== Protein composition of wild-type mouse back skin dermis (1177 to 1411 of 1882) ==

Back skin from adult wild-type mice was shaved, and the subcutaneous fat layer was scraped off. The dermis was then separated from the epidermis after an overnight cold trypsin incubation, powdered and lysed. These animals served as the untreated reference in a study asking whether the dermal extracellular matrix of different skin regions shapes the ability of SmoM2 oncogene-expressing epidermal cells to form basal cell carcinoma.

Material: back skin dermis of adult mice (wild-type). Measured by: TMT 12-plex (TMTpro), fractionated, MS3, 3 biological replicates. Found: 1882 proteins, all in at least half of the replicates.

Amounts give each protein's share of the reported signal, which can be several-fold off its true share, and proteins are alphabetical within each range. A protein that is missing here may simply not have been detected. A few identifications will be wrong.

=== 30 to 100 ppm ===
  Aarsd1
  Abcc4
  Acaca
  Acad8
  Ace
  Acot13
  Acox1
  Acsl4
  Adh6b
  Afg3l2
  Ahsa1
  Alad
  Aldh18a1
  Aldh1a1
  Aldh3b1
  Alox15/Huwe1
  Ank3
  Anp32e
  Ap3m1/Ap3m2
  Arpc5l
  Asap1
  Atp5mf
  Atp6v0a1
  Atp6v1e1
  Atp6v1g1
  Atp6v1h
  Atp8a1
  Bag1
  Bag5
  Bak1
  Bche
  Bzw2
  Camk2d/Camk2g/Camk2b
  Casq1
  Ccn2
  Cd44
  Cenpv
  Ces1c
  Cfh
  Chchd3
  Chmp5
  Ckmt1
  Clybl
  Cmas
  Cnbp
  Copg2
  Cops2
  Cox7c
  Cpne1
  Cryl1
  Cyb5a
  Cyp20a1
  Dek
  Dhrs7
  Dmd
  Dnajc13
  Dock11
  Dsc1
  Dynlrb1
  Eif2s2
  Eif3c
  Eif4g2
  Elavl1
  Emb
  Emilin1
  Eml4
  Emp2
  Eno2
  Enpep
  Enpp1
  Entpd1
  Epb41l3
  Epb42
  Ergic3
  Ermp1
  Erp29
  Ezr
  Fam98a
  Far1
  Fbl
  Fermt2
  Fkbp2
  G3bp1
  Galk1
  Gars1
  Gdi1
  Gfus
  Ggh
  Gk/Gk2
  Gltp
  Golga7/GOLGA7B
  Gpd1l
  Gpnmb
  Gpt
  Gpx3
  Grpel1
  Gsta3/Gsta2/Gsta1
  Gsto1
  H2-Q8/H2-Q7
  Hbb-b1
  Hcfc1
  Hdgfl3
  Hexa
  Hk3
  Hnrnpdl
  Hsd11b1
  Hyi
  Ifi204
  Ipo7
  Isoc1
  Itgb3
  Itpr2/Itpr1
  Iws1
  Khdrbs1/Khdrbs2
  Lemd2
  Lgals8
  Lman1
  Lonp1
  Lox
  Ltbp1
  Macf1
  Mapk1
  Matn2
  Mfap5
  Mif
  Mmut
  Mug1/Mug2
  Mvp
  Myadm
  Myo1d
  Myoc
  Naa15
  Nars1
  Ncbp1
  Nck1
  Nckap1
  Ndrg1
  Ndufs2
  Ndufv2
  Niban1
  Nit2
  Npnt
  Nt5c3a
  Nucb2
  Otub1
  Pa2g4
  Pabpc4
  Papln
  Pcna
  Pcolce
  Pecr
  Pfkp
  Pitpnb
  Plaa
  Plcb4
  Pld3
  Poldip2
  Polr2c
  Polr2g
  Ppl
  Ppp2r2a/Ppp2r2b/Ppp2r2c/…
  Ppp2r5a
  Ppp4c
  Ppp4r3a
  Prkacb/Prkaca
  Prkag1/Prkag2
  Prkar2b
  Psma2
  Psmb10
  Psmc1
  Psmc6
  Psmd6
  Pspc1
  Ptgis
  Ptgr2
  Ptpn9
  Pvalb
  Qars1
  Qdpr
  Rab1b
  Ranbp2
  Rasa4
  Rdh16/Rdh7
  Rer1
  Rhog
  Rhot1
  Rnpep
  Rpl21
  Rpl36
  Rplp2
  Rps6ka1/Rps6ka3/Rps6ka2/…
  Rrp9
  S100a11
  Sar1a/Sar1b
  Sbds
  Serbp1
  Sf3a1
  Sgcb
  Sgcd
  Sh3kbp1
  Slc12a2
  Slc12a4/Slc12a6
  Smarca4
  Smarca5
  Snrpf
  Snx1
  Snx3
  Sod3
  Spr
  Srsf2
  Srsf7
  Ssrp1
  Stag1
  Steap4
  Stip1
  Supt5h
  Syngr1
  Sypl2
  Tacstd2
  Tbcd
  Tgm3
  Timp3
  Tm9sf2
  Tmlhe
  Tnpo1
  Top1
  Tpm2
  Trim28
  Tspan15
  Txnl1
  Uap1l1
  Uba3
  Ube2i
  Ufd1
  Vcan